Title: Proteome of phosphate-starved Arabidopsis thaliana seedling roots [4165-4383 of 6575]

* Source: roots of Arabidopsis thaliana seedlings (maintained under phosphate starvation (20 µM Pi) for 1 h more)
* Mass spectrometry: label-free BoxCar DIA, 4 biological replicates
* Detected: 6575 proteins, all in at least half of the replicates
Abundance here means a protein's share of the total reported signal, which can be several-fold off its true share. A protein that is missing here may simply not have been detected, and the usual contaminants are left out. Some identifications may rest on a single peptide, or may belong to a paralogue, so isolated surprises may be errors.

4165. At4g24290 (MACPF domain-containing protein At4g24290); 17 ppm
4166. At4g28330 (Pyrroline-5-carboxylate reductase); 17 ppm
4167. PME47 (Probable pectinesterase/pectinesterase inhibitor 47); 17 ppm
4168. RRP41L (Exosome complex component RRP41-like); 17 ppm
4169. At3g11530 (Vacuolar protein sorting 55 (VPS55) family protein); 17 ppm
4170. At2g30930 (Expressed protein); 17 ppm
4171. SYP52 (Syntaxin-52); 17 ppm
4172. At3g52640/At3g52650 (Nicastrin); 17 ppm
4173. RIE1 (E3 ubiquitin protein ligase RIE1); 17 ppm
4174. At4g17280 (Cytochrome b561 and DOMON domain-containing protein At4g17280); 17 ppm
4175. At2g14880 (DM2 domain-containing protein); 17 ppm, detected in 3 of 4
4176. At4g01040 (Chitinase domain-containing protein 1); 17 ppm
4177. PMD2 (Peroxisomal and mitochondrial division factor 2); 17 ppm
4178. RPS17D (Small ribosomal subunit protein eS17w); 17 ppm
4179. HRD3A (ERAD-associated E3 ubiquitin-protein ligase component HRD3A); 17 ppm
4180. PTC52 (Protochlorophyllide-dependent translocon component 52, chloroplastic); 17 ppm
4181. At3g50130 (Uncharacterized protein); 17 ppm
4182. At4g21660 (Spliceosome associated protein-like); 17 ppm
4183. At3g52390 (At3g52390); 17 ppm, detected in 3 of 4
4184. PPD5 (PsbP domain-containing protein 5, chloroplastic); 17 ppm
4185. At1g28580 (GDSL esterase/lipase At1g28580); 17 ppm
4186. GSH3 (Probable glutamate dehydrogenase 3); 17 ppm
4187. AT2G42450.1; 17 ppm
4188. FBA2 (Fructose-bisphosphate aldolase 2, chloroplastic); 17 ppm
4189. RST1 (Protein RST1); 17 ppm
4190. PFK6 (ATP-dependent 6-phosphofructokinase 6); 16 ppm
4191. At1g56140 (Probable LRR receptor-like serine/threonine-protein kinase At1g56140); 16 ppm, detected in 2 of 4
4192. COG5 (Conserved oligomeric Golgi complex subunit 5); 16 ppm
4193. GDPD1 (Glycerophosphodiester phosphodiesterase GDPD1, chloroplastic); 16 ppm
4194. CYP71B22 (Cytochrome P450 71B22); 16 ppm
4195. At1g48610 (Putative DNA-binding protein At1g48610); 16 ppm
4196. RBP45C (Polyadenylate-binding protein RBP45C); 16 ppm
4197. At5g53310 ((thale cress) hypothetical protein); 16 ppm
4198. GLO3 (Peroxisomal (S)-2-hydroxyacid oxidase GLO3); 16 ppm
4199. petA (Cytochrome f); 16 ppm
4200. At5g18420 (CCR4-NOT transcription complex subunit 11); 16 ppm
4201. LFNR1 (Ferredoxin--NADP reductase, leaf isozyme 1, chloroplastic); 16 ppm
4202. AT3G13200.1; 16 ppm
4203. DELTA-OAT (Ornithine aminotransferase, mitochondrial); 16 ppm
4204. RBOHB (Respiratory burst oxidase homolog protein B); 16 ppm
4205. UCH1 (Ubiquitin carboxyl-terminal hydrolase); 16 ppm
4206. OSCA1 (Hyperosmolality-gated Ca2+ permeable channel 1.1); 16 ppm
4207. NADKC (Calmodulin calcium-dependent NAD kinase); 16 ppm
4208. SUMO1 (Small ubiquitin-related modifier 1); 16 ppm
4209. At2g36410 (Expressed protein); 16 ppm
4210. At3g32090 (WRKY family transcription factor); 16 ppm
4211. FLU (Protein FLUORESCENT IN BLUE LIGHT, chloroplastic); 16 ppm
4212. At3g15260 (Probable protein phosphatase 2C 39); 16 ppm
4213. PAB (Protein IN CHLOROPLAST ATPASE BIOGENESIS, chloroplastic); 16 ppm, detected in 2 of 4
4214. EXPA1 (Expansin-A1); 16 ppm
4215. VPS34 (Phosphatidylinositol 3-kinase VPS34); 16 ppm
4216. VHA-B2 (V-type proton ATPase subunit B2); 16 ppm
4217. UGT87A2 (UDP-glycosyltransferase 87A2); 16 ppm
4218. RH35 (DEAD-box ATP-dependent RNA helicase 35); 16 ppm
4219. BXL2 (Probable beta-D-xylosidase 2); 16 ppm, detected in 3 of 4
4220. AT4G17100.1; 16 ppm
4221. At5g42504 (Uncharacterized protein); 16 ppm, detected in 2 of 4
4222. HIPP26 (Heavy metal-associated isoprenylated plant protein 26); 16 ppm, detected in 3 of 4
4223. SDHAF2 (Succinate dehydrogenase assembly factor 2, mitochondrial); 16 ppm
4224. UGT80A2 (Sterol 3-beta-glucosyltransferase UGT80A2); 16 ppm
4225. At1g26170 (ARM repeat superfamily protein); 16 ppm
4226. RAF24 (RAF-like serine/threonine-protein kinase 24); 16 ppm
4227. AT1G19080.1; 16 ppm
4228. At1g29350 (RNA polymerase II degradation factor-like protein (DUF1296)); 16 ppm
4229. AT3G46430.1; 16 ppm
4230. NDA2 (Internal alternative NAD(P)H-ubiquinone oxidoreductase A2, mitochondrial); 16 ppm
4231. At5g51010 (Rubredoxin-like superfamily protein); 16 ppm
4232. RRC1 (Protein RRC1); 16 ppm
4233. At5g24490 (30S ribosomal protein); 16 ppm, detected in 2 of 4
4234. NUP54 (Nuclear pore complex protein NUP54); 16 ppm
4235. LTPG22 (Non-specific lipid transfer protein GPI-anchored 22); 16 ppm
4236. SPI (Protein SPIRRIG); 16 ppm
4237. RLP51 (Receptor-like protein 51); 16 ppm
4238. AT1G50120.1; 16 ppm, detected in 3 of 4
4239. At5g39120/At5g39150/At5g39180 (Germin-like protein subfamily 1 member 15); 16 ppm
4240. FKBP42 (Peptidyl-prolyl cis-trans isomerase FKBP42); 16 ppm
4241. TON2 (Probable serine/threonine-protein phosphatase 2A regulatory subunit B'' subunit TON2); 16 ppm
4242. GATA (Glutamyl-tRNA(Gln) amidotransferase subunit A, chloroplastic/mitochondrial); 16 ppm
4243. PPX1 (Serine/threonine-protein phosphatase PP-X isozyme 1); 16 ppm
4244. At2g29340 (Tropinone reductase homolog At2g29340); 16 ppm
4245. At3g27325 (GPI inositol-deacylase); 16 ppm
4246. CLT3 (Protein CLT3, chloroplastic); 16 ppm, detected in 3 of 4
4247. RPA1A (Replication protein A 70 kDa DNA-binding subunit A); 16 ppm, detected in 3 of 4
4248. At1g52730 (Serine-threonine kinase receptor-associated protein); 16 ppm
4249. RPL26B (Large ribosomal subunit protein uL24y); 16 ppm
4250. UBP10/UBP9 (Ubiquitin carboxyl-terminal hydrolase 10); 16 ppm
4251. SRK2G (Serine/threonine-protein kinase SRK2G); 16 ppm
4252. CP29A (29 kDa ribonucleoprotein, chloroplastic); 16 ppm
4253. NUP98A (Nuclear pore complex protein NUP98A); 16 ppm
4254. TOP6A (DNA topoisomerase 6 subunit A); 16 ppm
4255. URH2 (Probable uridine nucleosidase 2); 16 ppm
4256. At1g71500 (Uncharacterized protein At1g71500); 16 ppm
4257. NUP50A (Nuclear pore complex protein NUP50A); 16 ppm
4258. OFUT15 (O-fucosyltransferase 15); 16 ppm
4259. HISN7 (Bifunctional phosphatase IMPL2, chloroplastic); 16 ppm
4260. AT3G15690.2; 16 ppm
4261. WDR55 (WD repeat-containing protein 55); 16 ppm
4262. At5g52580 (TBC1 domain family member 15); 16 ppm
4263. At2g18190/At2g18193 (AAA-ATPase At2g18190); 16 ppm
4264. At3g48410 (Alpha/beta-Hydrolases superfamily protein); 16 ppm
4265. LDOX (Leucoanthocyanidin dioxygenase); 16 ppm, detected in 3 of 4
4266. At4g39420 (Spatacsin carboxy-terminus protein); 16 ppm
4267. At3g15650 (Alpha/beta-Hydrolases superfamily protein); 16 ppm
4268. CAD8 (Cinnamyl alcohol dehydrogenase 8); 16 ppm
4269. RPS15AE (Small ribosomal subunit protein uS8my); 16 ppm
4270. At2g25355 (Ribosomal RNA-processing protein 40); 16 ppm
4271. At5g38020 (At5g38020); 16 ppm
4272. At5g48900 (Probable pectate lyase 20); 16 ppm
4273. DEGP2 (Protease Do-like 2, chloroplastic); 16 ppm
4274. GAUT13 (Probable galacturonosyltransferase 13); 16 ppm
4275. EXO (Protein EXORDIUM); 16 ppm
4276. UAH (Ureidoglycolate hydrolase); 16 ppm
4277. GTE4 (Transcription factor GTE4); 16 ppm
4278. QUA3 (Probable pectin methyltransferase QUA3); 16 ppm
4279. At1g58060 (DExH-box ATP-dependent RNA helicase DExH7, chloroplastic); 16 ppm
4280. B''EPSILON (Probable serine/threonine protein phosphatase 2A regulatory subunit B''epsilon); 16 ppm
4281. IRX14 (Beta-1,4-xylosyltransferase IRX14); 16 ppm
4282. PBC2 (Proteasome subunit beta type-3-B); 16 ppm
4283. CHLH (Magnesium-chelatase subunit ChlH, chloroplastic); 16 ppm
4284. AT2G04039.1; 16 ppm
4285. At1g23180 (ARM repeat superfamily protein); 16 ppm
4286. At2g04900 (Transmembrane protein 256 homolog); 16 ppm
4287. At2g37870 (Bifunctional inhibitor/plant lipid transfer protein/seed storage helical domain-containing protein); 16 ppm
4288. CPK8 (Calcium-dependent protein kinase 8); 16 ppm
4289. At2g38770 (Uncharacterized protein At2g38770); 16 ppm
4290. At5g20970 (HSP20-like chaperones superfamily protein); 16 ppm
4291. At3g16190 (Probable inactive nicotinamidase At3g16190); 16 ppm
4292. At2g39795 (Uncharacterized protein At2g39795, mitochondrial); 16 ppm
4293. At2g18990 (Thioredoxin domain-containing protein 9 homolog); 16 ppm
4294. At1g11940 (Core-2/I-branching beta-1,6-N-acetylglucosaminyltransferase family protein); 16 ppm
4295. At3g11800 ((thale cress) hypothetical protein); 16 ppm
4296. APL2 (Glucose-1-phosphate adenylyltransferase large subunit 2, chloroplastic); 15 ppm
4297. At5g16010 (3-oxo-5-alpha-steroid 4-dehydrogenase family protein); 15 ppm, detected in 3 of 4
4298. HIPL2 (HIPL2 protein); 15 ppm
4299. At5g37710 (Alpha/beta-Hydrolases superfamily protein); 15 ppm
4300. BRR2C (DExH-box ATP-dependent RNA helicase DExH14); 15 ppm
4301. VSR4 (Vacuolar-sorting receptor 4); 15 ppm
4302. RABA4A (Ras-related protein RABA4a); 15 ppm
4303. HDT4 (Histone deacetylase HDT4); 15 ppm
4304. DRP3B (Dynamin-related protein 3B); 15 ppm
4305. HMGB5 (High mobility group B protein 5); 15 ppm
4306. LRX2 (Leucine-rich repeat extensin-like protein 2); 15 ppm
4307. PAT24 (Protein S-acyltransferase 24); 15 ppm
4308. MED13 (Mediator of RNA polymerase II transcription subunit 13); 15 ppm
4309. GET3B (ATPase GET3B); 15 ppm
4310. At2g47060 (Probable receptor-like protein kinase At2g47060); 15 ppm
4311. ZW10 (Centromere/kinetochore protein zw10 homolog); 15 ppm
4312. AT3G11450.1; 15 ppm
4313. At3g11960 (Cleavage and polyadenylation specificity factor (CPSF) A subunit protein); 15 ppm
4314. AT2G18740.1; 15 ppm
4315. PRFB2 (Peptide chain release factor PrfB2, chloroplastic); 15 ppm
4316. PAGR (Protein PECTIC ARABINOGALACTAN SYNTHESIS-RELATED); 15 ppm
4317. ELP5 (Elongator complex protein 5); 15 ppm
4318. At5g44390 (Berberine bridge enzyme-like 25); 15 ppm
4319. At5g23535 ((thale cress) hypothetical protein); 15 ppm
4320. ABC1K3 (Protein ACTIVITY OF BC1 COMPLEX KINASE 3, chloroplastic); 15 ppm
4321. LOX6 (Lipoxygenase 6, chloroplastic); 15 ppm
4322. PDH-E1 BETA (Pyruvate dehydrogenase E1 component subunit beta-2, chloroplastic); 15 ppm
4323. At3g13060 (YTH domain-containing family protein); 15 ppm
4324. At5g24760 (Alcohol dehydrogenase-like 6); 15 ppm
4325. At4g30490 (AFG1-like ATPase family protein); 15 ppm
4326. AIG2LB (AIG2-like protein B); 15 ppm
4327. ENDO4 (Endonuclease 4); 15 ppm
4328. B'ALPHA (Serine/threonine protein phosphatase 2A 57 kDa regulatory subunit B' alpha isoform); 15 ppm
4329. At5g26880 (AGL26); 15 ppm
4330. TT9 (Protein TRANSPARENT TESTA 9); 15 ppm
4331. ATG18F (Autophagy-related protein 18f); 15 ppm
4332. At3g15940 (Glycosyl transferase family 1 domain-containing protein); 15 ppm
4333. TRO (Protein TRAUCO); 15 ppm
4334. CML13 (Probable calcium-binding protein CML13); 15 ppm
4335. MT-CYB (Cytochrome b); 15 ppm
4336. CCZ1B (Vacuolar fusion protein CCZ1 homolog B); 15 ppm
4337. UBP2 (Ubiquitin carboxyl-terminal hydrolase 2); 15 ppm
4338. XPD (General transcription and DNA repair factor IIH helicase subunit XPD); 15 ppm
4339. COPT5 (Copper transporter 5); 15 ppm
4340. SBT2.6 (Subtilisin-like protease SBT2.6); 15 ppm
4341. CNX2 (GTP 3',8-cyclase, mitochondrial); 15 ppm
4342. At3g24670 (Probable pectate lyase 10); 15 ppm
4343. SPP3B (Probable sucrose-phosphatase 3b); 15 ppm
4344. FAB2 (Stearoyl-[acyl-carrier-protein] 9-desaturase 7, chloroplastic); 15 ppm
4345. QS (Quinolinate synthase, chloroplastic); 15 ppm
4346. RPL34C (Large ribosomal subunit protein eL34x); 15 ppm
4347. TOL2 (TOM1-like protein 2); 15 ppm
4348. At5g04710 (aspartyl aminopeptidase); 15 ppm
4349. At5g13850 (Nascent polypeptide-associated complex subunit alpha-like protein 3); 15 ppm
4350. GDPD2 (Glycerophosphodiester phosphodiesterase GDPD2); 15 ppm
4351. ABCB6 (ABC transporter B family member 6); 15 ppm
4352. At3g61690 (Uncharacterized protein); 15 ppm
4353. ycf2-A (Protein Ycf2); 15 ppm
4354. SAG13 (Senescence-associated protein 13); 15 ppm
4355. AT3G48720.1; 15 ppm, detected in 2 of 4
4356. TIR (Toll/interleukin-1 receptor-like protein); 15 ppm, detected in 3 of 4
4357. ALIS3 (ALA-interacting subunit 3); 15 ppm
4358. FLOT1/FLOT2 (Flotillin-like protein 1); 15 ppm
4359. GULLO5 (L-gulonolactone oxidase 5); 15 ppm
4360. At1g22800 (Putative methyltransferase At1g22800, mitochondrial); 15 ppm
4361. PRMT3 (Probable protein arginine N-methyltransferase 3); 15 ppm
4362. At5g07900 ((thale cress) hypothetical protein); 15 ppm
4363. SH3P1 (SH3 domain-containing protein 1); 15 ppm
4364. At5g47890 (NADH dehydrogenase [ubiquinone] 1 alpha subcomplex subunit 2); 15 ppm
4365. ASK3/ASK2/ASK8/… (Shaggy-related protein kinase gamma); 15 ppm, detected in 2 of 4
4366. MFDX1 (Adrenodoxin-like protein 1, mitochondrial); 15 ppm, detected in 3 of 4
4367. At4g15770 (At4g15770); 15 ppm
4368. 4CL4 (4-coumarate--CoA ligase 4); 15 ppm, detected in 3 of 4
4369. UGT76C2 (UDP-glycosyltransferase 76C2); 15 ppm
4370. At3g20820 (Leucine-rich repeat-containing N-terminal plant-type domain-containing protein); 15 ppm
4371. AT1G24340.1; 15 ppm
4372. STL1 (Probable glycosyltransferase STELLO1); 15 ppm
4373. SKIP15 (SKP1-interacting partner 15); 15 ppm
4374. PRS3 (Ribose-phosphate pyrophosphokinase 3, chloroplastic); 15 ppm
4375. HMA1 (Probable cadmium/zinc-transporting ATPase HMA1, chloroplastic); 15 ppm
4376. PDX12 (Pyridoxal 5'-phosphate synthase-like subunit PDX1.2); 15 ppm
4377. CLPD (Chaperone protein ClpD, chloroplastic); 15 ppm
4378. At1g71240 (Chromosome-partitioning protein, putative (DUF639)); 15 ppm
4379. At4g18465 (Probable pre-mRNA-splicing factor ATP-dependent RNA helicase DEAH9); 15 ppm
4380. At5g26320 (MATH domain-containing protein); 15 ppm, detected in 3 of 4
4381. CYS5 (Cysteine proteinase inhibitor 5); 15 ppm
4382. FUT9 (Probable fucosyltransferase 9); 15 ppm
4383. PIN1 (Peptidyl-prolyl cis-trans isomerase Pin1); 15 ppm